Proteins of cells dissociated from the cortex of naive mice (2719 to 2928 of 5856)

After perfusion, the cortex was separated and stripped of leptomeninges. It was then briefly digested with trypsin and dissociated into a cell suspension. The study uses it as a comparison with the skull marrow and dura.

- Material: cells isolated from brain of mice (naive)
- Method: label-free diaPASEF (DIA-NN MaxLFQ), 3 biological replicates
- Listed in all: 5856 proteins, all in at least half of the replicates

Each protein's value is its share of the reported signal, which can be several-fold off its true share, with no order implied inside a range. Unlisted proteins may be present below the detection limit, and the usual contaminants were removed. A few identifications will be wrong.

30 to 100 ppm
- Abtb3 (Ankyrin repeat- and BTB/POZ domain-containing protein 3) [Q6GQW0]
- Acads (Short-chain specific acyl-CoA dehydrogenase, mitochondrial) [Q07417]
- Acsl3 (Fatty acid CoA ligase Acsl3) [Q9CZW4]
- Acss2 (Acetyl-coenzyme A synthetase, cytoplasmic) [Q9QXG4]
- Adam10 (Disintegrin and metalloproteinase domain-containing protein 10) [O35598]
- Adcy5 (Adenylate cyclase type 5) [P84309]
- Adcy8 (Adenylate cyclase type 8) [P97490]
- Agpat3 (1-acyl-sn-glycerol-3-phosphate acyltransferase gamma) [Q9D517]
- Akr7a2 (Aflatoxin B1 aldehyde reductase member 2) [Q8CG76]
- Aldh1l2 (Mitochondrial 10-formyltetrahydrofolate dehydrogenase) [Q8K009]
- Ano6 (Anoctamin-6) [Q6P9J9]
- Ap3s2 (AP-3 complex subunit sigma-2) [Q8BSZ2]
- Asb6 (Ankyrin repeat and SOCS box protein 6) [Q91ZU1]
- Atat1 (Alpha-tubulin N-acetyltransferase 1) [Q8K341]
- Atl2 (Atlastin-2) [Q6PA06]
- Atp9a (Probable phospholipid-transporting ATPase IIA) [O70228]
- AW551984 (Expressed sequence AW551984) [Q8BGF0]
- Brinp2 (BMP/retinoic acid-inducible neural-specific protein 2) [Q6DFY8]
- Cacng2 (Voltage-dependent calcium channel gamma-2 subunit) [O88602]
- Cars1 (Cysteine--tRNA ligase, cytoplasmic) [Q9ER72]
- Cavin1 (Caveolae-associated protein 1) [O54724]
- Ccdc190 (Coiled-coil domain-containing protein 190) [Q3URK1]
- Cdc42bpb (Serine/threonine-protein kinase MRCK beta) [Q7TT50]
- Cdh10 (Cadherin-10) [P70408]
- Cdk14 (Cyclin-dependent kinase 14) [O35495]
- Cdkl5 (Cyclin-dependent kinase-like 5) [Q3UTQ8]
- Cept1 (Choline/ethanolaminephosphotransferase 1) [Q8BGS7]
- Cetn2 (Centrin-2) [Q9R1K9]
- Chordc1 (Cysteine and histidine-rich domain-containing protein 1) [Q9D1P4]
- Clcn4 (H(+)/Cl(-) exchange transporter 4) [Q61418]
- Clic1 (Chloride intracellular channel protein 1) [Q9Z1Q5]
- Clk3 (Dual specificity protein kinase CLK3) [O35492]
- Cmc1 (COX assembly mitochondrial protein homolog) [Q9CPZ8]
- Commd10 (COMM domain-containing protein 10) [Q8JZY2]
- Copg2 (Coatomer subunit gamma-2) [Q9QXK3]
- Cpox (Oxygen-dependent coproporphyrinogen-III oxidase, mitochondrial) [P36552]
- Crat (Carnitine O-acetyltransferase) [P47934]
- Cyb5r1 (NADH-cytochrome b5 reductase 1) [Q9DB73]
- Ddhd1 (Phospholipase DDHD1) [Q80YA3]
- Dhodh (Dihydroorotate dehydrogenase (quinone), mitochondrial) [O35435]
- Dnah12 (Dynein axonemal heavy chain 12) [Q3V0Q1]
- Dnajb11 (DnaJ homolog subfamily B member 11) [Q99KV1]
- Dpm1 (Dolichol-phosphate mannosyltransferase subunit 1) [O70152]
- Echdc1 (Ethylmalonyl-CoA decarboxylase) [Q9D9V3]
- Eftud2 (116 kDa U5 small nuclear ribonucleoprotein component) [O08810]
- Eif3j1/Eif3j2 (Eukaryotic translation initiation factor 3 subunit J-A) [Q3UGC7]
- Entpd2 (Ectonucleoside triphosphate diphosphohydrolase 2) [O55026]
- Esyt2 (Extended synaptotagmin-2) [Q3TZZ7]
- F10 (Coagulation factor X) [O88947]
- F13a1 (Coagulation factor XIII A chain) [Q8BH61]
- Fam171b (Protein FAM171B) [Q14CH0]
- Fdps (Farnesyl pyrophosphate synthase) [Q920E5]
- Fgg (Fibrinogen gamma chain) [Q8VCM7]
- Gabrd (Gamma-aminobutyric acid receptor subunit delta) [P22933]
- Gcdh (Glutaryl-CoA dehydrogenase, mitochondrial) [Q60759]
- Gfra2 (GDNF family receptor alpha-2) [O08842]
- Gfus (GDP-L-fucose synthase) [P23591]
- Gipc1 (PDZ domain-containing protein GIPC1) [Q9Z0G0]
- Gldc (Glycine dehydrogenase (decarboxylating), mitochondrial) [Q91W43]
- Gnpda1 (Glucosamine-6-phosphate deaminase 1) [O88958]
- Gpr162 (Probable G-protein coupled receptor 162) [Q3UN16]
- Gstk1 (Glutathione S-transferase kappa 1) [Q9DCM2]
- Hecw2 (E3 ubiquitin-protein ligase HECW2) [Q6I6G8]
- Hnrnph1 (Heterogeneous nuclear ribonucleoprotein H) [O35737]
- Idi1 (Isopentenyl-diphosphate Delta-isomerase 1) [P58044]
- Igfbp4 (Insulin-like growth factor-binding protein 4) [P47879]
- Irak1 (Interleukin-1 receptor-associated kinase 1) [Q62406]
- Kalrn (Kalirin) [A2CG49]
- Kcna1 (Potassium voltage-gated channel subfamily A member 1) [P16388]
- Kcnj10 (ATP-sensitive inward rectifier potassium channel 10) [Q9JM63]
- Kctd8 (BTB/POZ domain-containing protein KCTD8) [Q50H33]
- Khsrp (Far upstream element-binding protein 2) [Q3U0V1]
- Kif16b (Kinesin-like protein KIF16B) [B1AVY7]
- Kif3a (Kinesin-like protein KIF3A) [P28741]
- Ksr2 (Kinase suppressor of Ras 2) [Q3UVC0]
- L2hgdh (L-2-hydroxyglutarate dehydrogenase, mitochondrial) [Q91YP0]
- Lars1 (Leucine--tRNA ligase, cytoplasmic) [Q8BMJ2]
- Lgi3 (Leucine-rich repeat LGI family member 3) [Q8K406]
- Lman1 (Protein ERGIC-53) [Q9D0F3]
- Lpgat1 (Acyl-CoA:lysophosphatidylglycerol acyltransferase 1) [Q91YX5]
- Lrrc8a (Volume-regulated anion channel subunit LRRC8A) [Q80WG5]
- Lsm6 (U6 snRNA-associated Sm-like protein LSm6) [P62313]
- Lzts3 (Leucine zipper putative tumor suppressor 3) [A2AHG0]
- Maip1 (m-AAA protease-interacting protein 1, mitochondrial) [Q8BHE8]
- Map3k15/Map3k5 (Mitogen-activated protein kinase kinase kinase 15) [A2AQW0]
- Mark3 (MAP/microtubule affinity-regulating kinase 3) [Q03141]
- Mast3 (Microtubule-associated serine/threonine-protein kinase 3) [Q3U214]
- Mib2 (E3 ubiquitin-protein ligase MIB2) [Q8R516]
- Mier1 (Mesoderm induction early response protein 1) [Q5UAK0]
- Mmut (Methylmalonyl-CoA mutase, mitochondrial) [P16332]
- Mpi (Mannose-6-phosphate isomerase) [Q924M7]
- Mrpl14 (Large ribosomal subunit protein uL14m) [Q9D1I6]
- Mrps28 (Small ribosomal subunit protein bS1m) [Q9CY16]
- Mrps34 (Small ribosomal subunit protein mS34) [Q9JIK9]
- Msra (Mitochondrial peptide methionine sulfoxide reductase) [Q9D6Y7]
- Mtcl1/Mtcl3 (Microtubule cross-linking factor 1) [Q3UHU5]
- Mydgf (Myeloid-derived growth factor) [Q9CPT4]
- Myl4 (Myosin light chain 4) [P09541]
- Myl6b (Myosin light chain 6B) [Q8CI43]
- Myo1a/Myo1b (Unconventional myosin-Ia) [O88329]
- Nadk2 (NAD kinase 2, mitochondrial) [Q8C5H8]
- Nagk (N-acetyl-D-glucosamine kinase) [Q9QZ08]
- Ncoa1 (Nuclear receptor coactivator 1) [P70365]
- Ndufaf3 (NADH dehydrogenase [ubiquinone] 1 alpha subcomplex assembly factor 3) [Q9JKL4]
- Necab2 (N-terminal EF-hand calcium-binding protein 2) [Q91ZP9]
- Nelfb (Negative elongation factor B) [Q8C4Y3]
- Nfkb1 (Nuclear factor NF-kappa-B p105 subunit) [P25799]
- Nisch (Nischarin) [Q80TM9]
- Nit1 (Deaminated glutathione amidase) [Q8VDK1]
- Nme3 (Nucleoside diphosphate kinase 3) [Q9WV85]
- Nop56 (Nucleolar protein 56) [Q9D6Z1]
- Npl (N-acetylneuraminate lyase) [Q9DCJ9]
- Nptx2 (Neuronal pentraxin-2) [O70340]
- Nrdc (Nardilysin) [Q8BHG1]
- Nudt2 (Bis(5'-nucleosyl)-tetraphosphatase [asymmetrical]) [P56380]
- Numa1 (Nuclear mitotic apparatus protein 1) [E9Q7G0]
- Nup205 (Nucleoporin 205) [A0A0J9YUD5]
- Nup210 (Nuclear pore membrane glycoprotein 210) [Q9QY81]
- Oplah (5-oxoprolinase) [Q8K010]
- Pals1 (Protein PALS1) [Q9JLB2]
- Pam (Peptidyl-glycine alpha-amidating monooxygenase) [P97467]
- Pam16 (Mitochondrial import inner membrane translocase subunit TIM16) [Q9CQV1]
- Pcdhga4 (Protocadherin gamma-A4) [Q91XY4]
- Pdk1 ([Pyruvate dehydrogenase (acetyl-transferring)] kinase isozyme 1, mitochondrial) [Q8BFP9]
- Pdp1 ([Pyruvate dehydrogenase [acetyl-transferring]]-phosphatase 1, mitochondrial) [Q3UV70]
- Penk (Proenkephalin-A) [P22005]
- Pfdn5 (Prefoldin subunit 5) [Q9WU28]
- Phka1 (Phosphorylase b kinase regulatory subunit alpha, skeletal muscle isoform) [P18826]
- Plgrkt (Plasminogen receptor (KT)) [Q9D3P8]
- Plscr3 (Phospholipid scramblase 3) [Q9JIZ9]
- Pmpcb (Mitochondrial-processing peptidase subunit beta) [Q9CXT8]
- Pnpt1 (Polyribonucleotide nucleotidyltransferase 1, mitochondrial) [Q8K1R3]
- Ppat (Amidophosphoribosyltransferase) [Q8CIH9]
- Ppil1 (Peptidyl-prolyl cis-trans isomerase-like 1) [Q9D0W5]
- Ppp1r1b (Protein phosphatase 1 regulatory subunit 1B) [Q60829]
- Ppp6r3 (Serine/threonine-protein phosphatase 6 regulatory subunit 3) [Q922D4]
- Prex1 (Phosphatidylinositol 3,4,5-trisphosphate-dependent Rac exchanger 1 protein) [Q69ZK0]
- Prkdc (DNA-dependent protein kinase catalytic subunit) [P97313]
- Prodh (Proline dehydrogenase 1, mitochondrial) [Q9WU79]
- Prpf6 (Pre-mRNA-processing factor 6) [Q91YR7]
- Prr36 (Proline-rich 36) [E9PV26]
- Prr7 (Proline-rich protein 7) [Q3V0I2]
- Pten (Phosphatidylinositol 3,4,5-trisphosphate 3-phosphatase and dual-specificity protein phosphatase PTEN) [O08586]
- Ptges3l (Putative protein PTGES3L) [Q9D9A7]
- Q8R092 (Protein C1orf43 homolog)
- Q9D9C7 (Uncharacterized protein C3orf62 homolog)
- R3hdm2 (R3H domain-containing protein 2) [Q80TM6]
- Rab11fip5 (Rab11 family-interacting protein 5) [Q8R361]
- Rab9b (Ras-related protein Rab-9B) [Q8BHH2]
- Rap1gap2 (Rap1 GTPase-activating protein 2) [Q5SVL6]
- Rap2c (Ras-related protein Rap-2c) [Q8BU31]
- Rbl2 (Retinoblastoma-like protein 2) [Q64700]
- Rbp1 (Retinol-binding protein 1) [Q00915]
- Rgs12 (Regulator of G-protein signaling 12) [Q8CGE9]
- Rgs14 (Regulator of G-protein signaling 14) [P97492]
- Rgs7bp (Regulator of G-protein signaling 7-binding protein) [Q8BQP9]
- Rims3 (Regulating synaptic membrane exocytosis protein 3) [Q80U57]
- Rpl18a (Large ribosomal subunit protein eL20) [P62717]
- S1pr1 (Sphingosine 1-phosphate receptor 1) [O08530]
- Saraf (Store-operated calcium entry-associated regulatory factor) [Q8R3Q0]
- Sardh (Sarcosine dehydrogenase, mitochondrial) [Q99LB7]
- Scarb2 (Lysosome membrane protein 2) [O35114]
- Scyl2 (SCY1-like protein 2) [Q8CFE4]
- Sdr39u1 (Epimerase family protein SDR39U1) [Q5M8N4]
- Selenow (Selenoprotein W) [P63300]
- Serbp1 (SERPINE1 mRNA-binding protein 1) [Q9CY58]
- Set (Protein SET) [Q9EQU5]
- Sik3 (Serine/threonine-protein kinase SIK3) [Q6P4S6]
- Slc14a1 (Urea transporter 1) [Q8VHL0]
- Slc25a23 (Mitochondrial adenyl nucleotide antiporter SLC25A23) [Q6GQS1]
- Slc25a46 (Mitochondrial outer membrane protein SLC25A46) [Q9CQS4]
- Slc25a51 (Mitochondrial nicotinamide adenine dinucleotide transporter SLC25A51) [Q5HZI9]
- Slc39a12 (Zinc transporter ZIP12) [Q5FWH7]
- Sms (Spermine synthase) [P97355]
- Snap29 (Synaptosomal-associated protein 29) [Q9ERB0]
- Snrpd3 (Small nuclear ribonucleoprotein Sm D3) [P62320]
- Spire1 (Protein spire homolog 1) [Q52KF3]
- Src (Proto-oncogene tyrosine-protein kinase Src) [P05480]
- Stx16 (Syntaxin-16) [Q8BVI5]
- Stx8 (Syntaxin-8) [O88983]
- Syap1 (Synapse-associated protein 1) [Q9D5V6]
- Tagln2 (Transgelin-2) [Q9WVA4]
- Tapt1 (Transmembrane anterior posterior transformation protein 1) [Q4VBD2]
- Tm9sf2 (Transmembrane 9 superfamily member 2) [P58021]
- Tma7 (Translation machinery-associated protein 7) [Q8K003]
- Tmed5 (Transmembrane emp24 domain-containing protein 5) [Q9CXE7]
- Tmem263 (Transmembrane protein 263) [Q9DAM7]
- Tnik (Traf2 and NCK-interacting protein kinase) [P83510]
- Tnpo2 (Transportin-2) [Q99LG2]
- Top1 (DNA topoisomerase 1) [Q04750]
- Tor1aip1 (Torsin-1A-interacting protein 1) [Q921T2]
- Tph2 (Tryptophan 5-hydroxylase 2) [Q8CGV2]
- Tppp3 (Tubulin polymerization-promoting protein family member 3) [Q9CRB6]
- Trim28 (Transcription intermediary factor 1-beta) [Q62318]
- Triqk (Triple QxxK/R motif-containing protein) [B2B9E1]
- Trmt112 (Multifunctional methyltransferase subunit TRM112-like protein) [Q9DCG9]
- Trpv2 (Transient receptor potential cation channel subfamily V member 2) [Q9WTR1]
- Txndc11 (Thioredoxin domain-containing protein 11) [Q8K2W3]
- Txnrd2 (Thioredoxin reductase 2, mitochondrial) [Q9JLT4]
- Ube2h (Ubiquitin-conjugating enzyme E2 H) [P62257]
- Ube2v2 (Ubiquitin-conjugating enzyme E2 variant 2) [Q9D2M8]
- Ufsp2 (Ufm1-specific protease 2) [Q99K23]
- Uros (Uroporphyrinogen-III synthase) [P51163]
- Uso1 (General vesicular transport factor p115) [Q9Z1Z0]
- Vamp7 (Vesicle-associated membrane protein 7) [P70280]
- Vnn1 (Pantetheinase) [Q9Z0K8]
- Vps18 (Vacuolar protein sorting-associated protein 18 homolog) [Q8R307]
- Vwa5a (von Willebrand factor A domain-containing protein 5A) [Q99KC8]
- Wdr26 (WD repeat-containing protein 26) [Q8C6G8]
- Zfp759 (Regulator of sex-limitation candidate 8) [Q7M6X3]